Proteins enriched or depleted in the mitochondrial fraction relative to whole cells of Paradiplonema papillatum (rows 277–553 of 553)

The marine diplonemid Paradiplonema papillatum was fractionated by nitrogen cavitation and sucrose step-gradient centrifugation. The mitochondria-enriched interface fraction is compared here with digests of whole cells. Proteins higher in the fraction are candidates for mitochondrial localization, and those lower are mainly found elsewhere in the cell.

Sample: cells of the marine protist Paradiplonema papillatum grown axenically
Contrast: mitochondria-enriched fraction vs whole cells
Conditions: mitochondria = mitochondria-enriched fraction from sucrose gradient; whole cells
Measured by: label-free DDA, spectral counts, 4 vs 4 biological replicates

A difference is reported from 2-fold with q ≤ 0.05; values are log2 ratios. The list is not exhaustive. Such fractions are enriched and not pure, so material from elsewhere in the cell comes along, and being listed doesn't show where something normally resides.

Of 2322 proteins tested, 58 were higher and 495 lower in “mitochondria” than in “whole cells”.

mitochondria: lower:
gene_or_accession,description,log2_fold_change,consistent_replicates
DIPPA_24802.mRNA.1,60S ribosomal protein L11-1,-2.6,4/4
DIPPA_03970.mRNA.1,60S ribosomal protein L15,-2.6,4/4
DIPPA_22642.mRNA.1,,-2.6,4/4
DIPPA_11063.mRNA.1,,-2.6,4/4
DIPPA_13603.mRNA.1,60S ribosomal protein L35-3,-2.5,4/4
DIPPA_12853.mRNA.1,60S ribosomal protein L6,-2.5,4/4
DIPPA_18431.mRNA.1,,-2.5,4/4
DIPPA_22175.mRNA.1,Mitogen-activated protein kinase kinase kinase A,-2.4,4/4
DIPPA_21520.mRNA.1,60S ribosomal protein L25,-2.4,4/4
DIPPA_22991.mRNA.1,,-2.4,4/4
DIPPA_09048.mRNA.1,,-2.4,4/4
DIPPA_01831.mRNA.1,Enolase,-2.4,4/4
DIPPA_05840.mRNA.1,40S ribosomal protein S7,-2.3,4/4
DIPPA_00833.mRNA.1,Casein kinase I,-2.3,4/4
DIPPA_10736.mRNA.1,,-2.3,4/4
DIPPA_05599.mRNA.1,,-2.2,4/4
DIPPA_30071.mRNA.1,Bifunctional purine biosynthesis protein ADE17,-2.2,4/4
DIPPA_18028.mRNA.1,Protein ABHD14A OS_Mus musculus GN_Abhd14a PE_1 SV_2,-2.2,4/4
DIPPA_15033.mRNA.1,GMP synthase,-2.2,4/4
DIPPA_00204.mRNA.1,,-2.2,4/4
DIPPA_25972.mRNA.1,hypothetical protein,-2.2,4/4
DIPPA_08356.mRNA.1,,-2.2,4/4
DIPPA_26423.mRNA.1,Inosine-5'-monophosphate dehydrogenase,-2.1,4/4
DIPPA_21498.mRNA.1,40S ribosomal protein S17-3,-2.1,4/4
DIPPA_25904.mRNA.1,hypothetical protein,-2.1,4/4
DIPPA_30827.mRNA.1,Glutamate dehydrogenase 2,-2.1,4/4
DIPPA_33311.mRNA.1,Replication protein A 70 kDa DNA-binding subunit C,-2.1,4/4
DIPPA_31488.mRNA.1,60S ribosomal protein L22,-2.1,4/4
DIPPA_12072.mRNA.1,hypothetical protein,-2.1,4/4
DIPPA_09663.mRNA.1,60S ribosomal protein L34,-2.1,4/4
DIPPA_20627.mRNA.1,Apoptosis inhibitor 5-like protein API5,-2.1,4/4
DIPPA_07822.mRNA.1,,-2.0,4/4
DIPPA_05558.mRNA.1,hypothetical protein TraAM80_06864,-2.0,4/4
DIPPA_16742.mRNA.1,hypothetical protein,-2.0,4/4
DIPPA_16301.mRNA.1,V-type proton ATPase subunit F,-2.0,4/4
DIPPA_19270.mRNA.1,,-2.0,4/4
DIPPA_13491.mRNA.1,,-2.0,4/4
DIPPA_01907.mRNA.1,,-1.9,4/4
DIPPA_24472.mRNA.1,60S ribosomal protein L32-A,-1.9,4/4
DIPPA_13995.mRNA.1,argonaute-like protein 1,-1.9,4/4
DIPPA_26691.mRNA.1,,-1.9,4/4
DIPPA_12835.mRNA.1,Reticulocyte-binding protein 2 homolog a,-1.8,4/4
DIPPA_01165.mRNA.1,hypothetical protein,-1.8,4/4
DIPPA_07733.mRNA.1,Serine/threonine-protein phosphatase alpha-2 isoform,-1.8,4/4
DIPPA_03130.mRNA.1,,-1.8,4/4
DIPPA_28437.mRNA.1,Metacaspase-1,-1.8,4/4
DIPPA_01194.mRNA.1,Prolyl endopeptidase,-1.8,4/4
DIPPA_18722.mRNA.1,,-1.7,4/4
DIPPA_26973.mRNA.1,,-1.7,4/4
DIPPA_30384.mRNA.1,hypothetical protein,-1.7,4/4
DIPPA_22115.mRNA.1,Heat shock 70 kDa protein,-1.7,4/4
DIPPA_21176.mRNA.1,,-1.7,4/4
DIPPA_15658.mRNA.1,5-methyltetrahydropteroyltriglutamate--homocysteine methyltransferase,-1.6,4/4
DIPPA_26684.mRNA.1,60S ribosomal protein L13,-1.6,4/4
DIPPA_24815.mRNA.1,40S ribosomal protein S19-1,-1.6,4/4
DIPPA_10225.mRNA.1,Sex-lethal homolog,-1.6,4/4
DIPPA_24880.mRNA.1,40S ribosomal protein S18,-1.5,4/4
DIPPA_02902.mRNA.1,,-1.5,4/4
DIPPA_08178.mRNA.1,,-1.5,4/4
DIPPA_21649.mRNA.1,,-1.5,4/4
DIPPA_10005.mRNA.1,hypothetical protein,-1.5,4/4
DIPPA_31927.mRNA.1,hypothetical protein,-1.4,4/4
DIPPA_21482.mRNA.1,,-1.4,4/4
DIPPA_15717.mRNA.1,,-1.4,4/4
DIPPA_28055.mRNA.1,GTP-binding nuclear protein spi1,-1.4,4/4
DIPPA_12097.mRNA.1,,-1.3,4/4
DIPPA_24589.mRNA.1,40S ribosomal protein S27,-1.3,4/4
DIPPA_26908.mRNA.1,hypothetical protein,-1.2,4/4
DIPPA_18015.mRNA.1,Uncharacterized protein MT3508,-1.2,4/4
DIPPA_09334.mRNA.1,60S ribosomal protein L14-A,-1.1,4/4

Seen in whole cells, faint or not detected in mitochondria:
gene_or_accession,description,replicates_detected
DIPPA_31238.mRNA.1,Eukaryotic translation initiation factor 3 subunit L,4/4
DIPPA_02089.mRNA.1,,4/4
DIPPA_12898.mRNA.1,Probable proteasome subunit beta type-1,4/4
DIPPA_35140.mRNA.1,Aldose 1-epimerase,4/4
DIPPA_00959.mRNA.1,tRNA-aminoacylation cofactor ARC1,4/4
DIPPA_01787.mRNA.1,Importin subunit alpha-4,4/4
DIPPA_01482.mRNA.1,Lactoylglutathione lyase,4/4
DIPPA_21800.mRNA.1,40S ribosomal protein S6,3/4
DIPPA_51020.mRNA.1,,4/4
DIPPA_06897.mRNA.1,Aminopeptidase M1,4/4
DIPPA_06816.mRNA.1,TPR repeat-containing thioredoxin TDX,4/4
DIPPA_18234.mRNA.1,,4/4
DIPPA_34756.mRNA.1,Methylenetetrahydrofolate reductase 2,4/4
DIPPA_25074.mRNA.1,Saccharopine dehydrogenase,4/4
DIPPA_31118.mRNA.1,Thermospermine synthase ACAULIS5,4/4
DIPPA_18813.mRNA.1,Eukaryotic translation initiation factor 2 subunit alpha,4/4
DIPPA_24665.mRNA.1,Eukaryotic translation initiation factor 3 subunit B,4/4
DIPPA_24329.mRNA.1,Tyrosine aminotransferase,4/4
DIPPA_06429.mRNA.1,,4/4
DIPPA_21666.mRNA.1,,4/4
DIPPA_04618.mRNA.1,Diaminopimelate decarboxylase,4/4
DIPPA_35546.mRNA.1,Probable glutathione S-transferase 6,4/4
DIPPA_08118.mRNA.1,Eukaryotic translation initiation factor 5,4/4
DIPPA_06331.mRNA.1,,4/4
DIPPA_19400.mRNA.1,hypothetical protein,4/4
DIPPA_08739.mRNA.1,Eukaryotic translation initiation factor 3 subunit D,4/4
DIPPA_05791.mRNA.1,Coatomer subunit beta',4/4
DIPPA_26661.mRNA.1,,4/4
DIPPA_04470.mRNA.1,,4/4
DIPPA_02950.mRNA.1,,4/4
DIPPA_01855.mRNA.1,Phosphoenolpyruvate carboxykinase,4/4
DIPPA_27283.mRNA.1,D-3-phosphoglycerate dehydrogenase,4/4
DIPPA_04565.mRNA.1,Cys-Gly metallodipeptidase DUG1,4/4
DIPPA_19068.mRNA.1,Proteasome subunit alpha type-4,4/4
DIPPA_07350.mRNA.1,,4/4
DIPPA_28285.mRNA.1,Proteasome subunit alpha type-5,4/4
DIPPA_17497.mRNA.1,60S ribosomal protein L17,4/4
DIPPA_31379.mRNA.1,Glutathione S-transferase 1,4/4
DIPPA_20613.mRNA.1,hypothetical protein,4/4
DIPPA_70019.mRNA.1,hypothetical conserved protein,4/4
DIPPA_20604.mRNA.1,Polypyrimidine tract-binding protein homolog 3,4/4
DIPPA_31120.mRNA.1,Casein kinase II subunit alpha,4/4
DIPPA_12590.mRNA.1,Arginine--tRNA ligase,4/4
DIPPA_29035.mRNA.1,26S protease regulatory subunit 7,4/4
DIPPA_04530.mRNA.1,Versicolorin reductase,4/4
DIPPA_06384.mRNA.1,,4/4
DIPPA_07348.mRNA.1,60S ribosomal protein L16-A,4/4
DIPPA_00104.mRNA.1,Adenylyl cyclase-associated protein,4/4
DIPPA_05398.mRNA.1,,4/4
DIPPA_11432.mRNA.1,kinesin,4/4
DIPPA_16542.mRNA.1,Activator of 90 kDa heat shock protein ATPase homolog,4/4
DIPPA_04328.mRNA.1,,4/4
DIPPA_14401.mRNA.1,hypothetical protein,4/4
DIPPA_04483.mRNA.1,Aspartate--tRNA ligase cytoplasmic,4/4
DIPPA_08524.mRNA.1,,4/4
DIPPA_28314.mRNA.1,"Tyrosine--tRNA ligase 2, cytoplasmic",4/4
DIPPA_09482.mRNA.1,60S ribosomal protein L35a,4/4
DIPPA_35068.mRNA.1,26S proteasome non-ATPase regulatory subunit 4 homolog,4/4
DIPPA_31418.mRNA.1,Peptidyl-prolyl cis-trans isomerase,4/4
DIPPA_04467.mRNA.1,Serine--tRNA ligase,4/4
DIPPA_19854.mRNA.1,Uncharacterized protein C458.02c,4/4
DIPPA_16879.mRNA.1,Proteasome subunit beta type-1,4/4
DIPPA_07150.mRNA.1,Eukaryotic translation initiation factor 3 subunit I,4/4
DIPPA_18304.mRNA.1,Proteasome subunit alpha type-1,4/4
DIPPA_23738.mRNA.1,,4/4
DIPPA_14231.mRNA.1,Proteasome subunit alpha type-2,4/4
DIPPA_25824.mRNA.1,Eukaryotic translation initiation factor 3 subunit C,4/4
DIPPA_21447.mRNA.1,Protein couch potato,4/4
DIPPA_03368.mRNA.1,,4/4
DIPPA_23705.mRNA.1,hypothetical protein,4/4
DIPPA_15714.mRNA.1,Regulator of nonsense transcripts 1 homolog,4/4
DIPPA_01137.mRNA.1,Protein elav,4/4
DIPPA_11895.mRNA.1,Glycine--tRNA ligase,4/4
DIPPA_29025.mRNA.1,Probable nucleoredoxin 1,4/4
DIPPA_22545.mRNA.1,hypothetical protein,4/4
DIPPA_27174.mRNA.1,Hsp90 co-chaperone Cdc37,4/4
DIPPA_06616.mRNA.1,,4/4
DIPPA_11830.mRNA.1,Putative NADP-dependent oxidoreductase YfmJ,4/4
DIPPA_09320.mRNA.1,hypothetical protein,4/4
DIPPA_02870.mRNA.1,2-iminobutanoate/2-iminopropanoate deaminase,4/4
DIPPA_33209.mRNA.1,Cold shock domain-containing protein 4,4/4
DIPPA_06693.mRNA.1,26S protease regulatory subunit 10B homolog A,4/4
DIPPA_32710.mRNA.1,hypothetical protein,4/4
DIPPA_04500.mRNA.1,Putative nucleosome assembly protein C364.06,4/4
DIPPA_34621.mRNA.1,60S ribosomal protein L22,4/4
DIPPA_31883.mRNA.1,Ubiquitin-conjugating enzyme E2-16 kDa,4/4
DIPPA_24421.mRNA.1,Eukaryotic translation initiation factor 3 subunit E,4/4
DIPPA_01521.mRNA.1,25 kDa elongation factor 1-beta,4/4
DIPPA_17801.mRNA.1,hypothetical protein,4/4
DIPPA_29368.mRNA.1,Cysteine synthase chloroplastic/chromoplastic,4/4
TR116518__c3_g1_i1__m.27004,#MITO 0 #PFAM PF01053.15 Cys_Met_Meta_PP Cys/Met metabolism PLP-dependent enzyme,4/4
DIPPA_28018.mRNA.1,FK506-binding protein 4,4/4
DIPPA_07302.mRNA.1,Bifunctional protein FolD 2,4/4
DIPPA_20614.mRNA.1,,4/4
DIPPA_16419.mRNA.1,Major vault protein,4/4
DIPPA_03000.mRNA.1,hypothetical protein,4/4
DIPPA_04440.mRNA.1,Protein sum2,4/4
DIPPA_11655.mRNA.1,Ubiquitin-activating enzyme E1 2,4/4
DIPPA_17707.mRNA.1,ABC transporter E family member 2,4/4
DIPPA_02835.mRNA.1,Eukaryotic translation initiation factor 3 subunit A,4/4
DIPPA_03494.mRNA.1,hypothetical protein,4/4
DIPPA_14072.mRNA.1,,4/4
DIPPA_10758.mRNA.1,"3-oxoacyl-[acyl-carrier protein] reductase reductase (fabG, OAR1) short chain dehydrogenase",4/4
DIPPA_29524.mRNA.1,Thiamine biosynthesis multifunctional protein ThiED,4/4
DIPPA_14349.mRNA.1,3-hydroxyanthranilate 3 4-dioxygenase,4/4
DIPPA_11401.mRNA.1,Cystatin-A2,4/4
DIPPA_14229.mRNA.1,26S proteasome non-ATPase regulatory subunit 2 homolog A,4/4
DIPPA_12955.mRNA.1,Protein phosphatase 2C,4/4
DIPPA_34501.mRNA.1,Proteasome subunit beta type-5,4/4
DIPPA_55672.mRNA.1,Putative uncharacterized protein,4/4
DIPPA_00096.mRNA.1,Ubiquitin carboxyl-terminal hydrolase 13,4/4
DIPPA_01624.mRNA.1,Threonine--tRNA ligase cytoplasmic,4/4
DIPPA_28098.mRNA.1,dUTP diphosphatase,4/4
DIPPA_58675.mRNA.1,Cystathionine beta-synthase,4/4
DIPPA_21434.mRNA.1,Ubiquitin-like modifier-activating enzyme 1,4/4
DIPPA_19911.mRNA.1,Phenylalanine--tRNA ligase beta subunit,4/4
DIPPA_13285.mRNA.1,hypothetical protein,4/4
DIPPA_12058.mRNA.1,hypothetical protein,4/4
DIPPA_31248.mRNA.1,5-methyltetrahydropteroyltriglutamate--homocysteine methyltransferase,4/4
DIPPA_24826.mRNA.1,40S ribosomal protein S28-B,4/4
DIPPA_12990.mRNA.1,Chaperone protein dnaJ 2,4/4
DIPPA_01639.mRNA.1,Protein wos2,4/4
DIPPA_06212.mRNA.1,Protein elav,4/4
DIPPA_19890.mRNA.1,hypothetical protein,4/4
DIPPA_11149.mRNA.1,Eukaryotic translation initiation factor 3 subunit K,4/4
DIPPA_03248.mRNA.1,hypothetical protein,4/4
DIPPA_00069.mRNA.3,,4/4
DIPPA_23659.mRNA.1,uncharacterized protein,4/4
DIPPA_19873.mRNA.1,Glutathione s-transferase kappa 2,4/4
DIPPA_01692.mRNA.1,Histidinol dehydrogenase,4/4
DIPPA_18518.mRNA.1,Leucine aminopeptidase 1,4/4
DIPPA_02099.mRNA.1,,4/4
DIPPA_70092.mRNA.1,Uncharacterized protein,4/4
DIPPA_26593.mRNA.1,Eukaryotic peptide chain release factor GTP-binding subunit,4/4
DIPPA_26607.mRNA.1,Malate dehydrogenase glyoxysomal,4/4
DIPPA_31376.mRNA.1,hypothetical protein,4/4
DIPPA_16372.mRNA.1,Glutathione S-transferase 4,4/4
DIPPA_21828.mRNA.1,Glutamine--tRNA ligase,4/4
DIPPA_07221.mRNA.1,Uncharacterized protein At2g34160,4/4
DIPPA_11231.mRNA.1,Splicing factor U2af small subunit B,4/4
DIPPA_12607.mRNA.1,,4/4
DIPPA_23421.mRNA.1,Formate--tetrahydrofolate ligase,4/4
DIPPA_04884.mRNA.1,,4/4
DIPPA_32492.mRNA.1,E3 ubiquitin ligase complex SCF subunit scon-3,4/4
DIPPA_16423.mRNA.1,Thioredoxin reductase SEP1,4/4
DIPPA_14778.mRNA.1,Catalase-peroxidase 1,4/4
DIPPA_20300.mRNA.1,Phosphomannomutase,4/4
DIPPA_33802.mRNA.1,Proteasome subunit alpha type-3,4/4
DIPPA_03985.mRNA.1,Phosphoribosylformylglycinamidine synthase,4/4
DIPPA_29442.mRNA.1,Adenine phosphoribosyltransferase,4/4
DIPPA_30398.mRNA.1,hypothetical protein,4/4
DIPPA_01286.mRNA.1,,4/4
DIPPA_30431.mRNA.1,Protein BOBBER 1,4/4
DIPPA_35941.mRNA.1,Cytidylate kinase,4/4
TR37554__c2_g1_i1__m.4638,#MITO 0 #PFAM PF04417.7 DUF501 Protein of unknown function (DUF501) #BLASTP_UNIREF90 -,4/4
DIPPA_02225.mRNA.1,hypothetical protein,4/4
DIPPA_12732.mRNA.1,,4/4
DIPPA_22099.mRNA.1,Coatomer subunit delta-1,4/4
DIPPA_18299.mRNA.1,hypothetical protein,4/4
DIPPA_19936.mRNA.1,hypothetical protein,4/4
DIPPA_28163.mRNA.1,Probable valine--tRNA ligase cytoplasmic,4/4
DIPPA_14424.mRNA.1,Serine-threonine kinase receptor-associated protein,4/4
DIPPA_12962.mRNA.1,Adenylosuccinate lyase,4/4
DIPPA_16649.mRNA.1,scyllo-inositol 2-dehydrogenase (NAD(+)),4/4
DIPPA_06996.mRNA.1,hypothetical protein,4/4
DIPPA_20032.mRNA.1,Proteasome subunit beta type-2,4/4
DIPPA_10725.mRNA.1,hypothetical protein,4/4
DIPPA_24661.mRNA.1,putative translation elongation factor 1-beta,4/4
DIPPA_28526.mRNA.1,Probable coatomer subunit zeta,4/4
DIPPA_31065.mRNA.1,Aldose reductase A,4/4
DIPPA_09112.mRNA.1,26S proteasome non-ATPase regulatory subunit 13 homolog A,4/4
DIPPA_03380.mRNA.1,Peptidyl-prolyl cis-trans isomerase FKBP12,4/4
DIPPA_16046.mRNA.1,Proteasome subunit beta type-4,4/4
DIPPA_13368.mRNA.1,Cystatin-A2,4/4
DIPPA_00606.mRNA.1,hypothetical protein DQ04_01031100,4/4
DIPPA_25713.mRNA.1,Methylthioribose-1-phosphate isomerase,4/4
DIPPA_08451.mRNA.1,Calcineurin subunit B,4/4
DIPPA_06098.mRNA.1,Probable maleylacetoacetate isomerase 2,4/4
DIPPA_04233.mRNA.1,FK506-binding protein 5,4/4
DIPPA_34975.mRNA.1,Disulfide-bond oxidoreductase YghU,4/4
DIPPA_02278.mRNA.2,Cullin-associated NEDD8-dissociated protein 1,4/4
DIPPA_27979.mRNA.1,Sorting nexin 1,4/4
DIPPA_21117.mRNA.1,Ubiquitin-conjugating enzyme E2 36,4/4
DIPPA_21385.mRNA.1,26S proteasome non-ATPase regulatory subunit 3,4/4
DIPPA_22507.mRNA.1,Phosphoribosylaminoimidazole-succinocarboxamide synthase,4/4
DIPPA_13634.mRNA.1,60S ribosomal protein L30,4/4
DIPPA_19139.mRNA.1,Twinfilin,4/4
DIPPA_06130.mRNA.1,Glyoxylase B2,4/4
DIPPA_00410.mRNA.1,Deoxyribose-phosphate aldolase 1,4/4
DIPPA_17844.mRNA.1,CTP synthase,4/4
DIPPA_32377.mRNA.1,GTP-binding protein 128up,4/4
DIPPA_20940.mRNA.1,26S proteasome non-ATPase regulatory subunit 6 homolog,4/4
DIPPA_03090.mRNA.1,Peroxiredoxin-2E-2 chloroplastic,4/4
DIPPA_13986.mRNA.1,26S proteasome non-ATPase regulatory subunit 7 homolog B,4/4
DIPPA_05951.mRNA.1,40S ribosomal protein SA,4/4
DIPPA_10404.mRNA.1,Uridine 5'-monophosphate synthase,4/4
DIPPA_08623.mRNA.1,Probable protein phosphatase 2C 5,4/4
DIPPA_25976.mRNA.1,hypothetical protein,4/4
DIPPA_08737.mRNA.1,Eukaryotic translation initiation factor 3 subunit D-1,4/4
DIPPA_17700.mRNA.1,Cystathionine beta-lyase chloroplastic,4/4
DIPPA_00430.mRNA.1,Heat shock protein homolog SSE1,4/4
DIPPA_02074.mRNA.1,Cyclase-associated protein 1,4/4
DIPPA_28404.mRNA.1,GDP-mannose 4 6 dehydratase 2,4/4
DIPPA_07168.mRNA.1,Sulfite reductase,4/4
DIPPA_35362.mRNA.1,Uncharacterized RNA-binding protein C328.05,4/4
DIPPA_22075.mRNA.1,,4/4
DIPPA_05588.mRNA.1,Eukaryotic translation initiation factor 2 subunit beta,4/4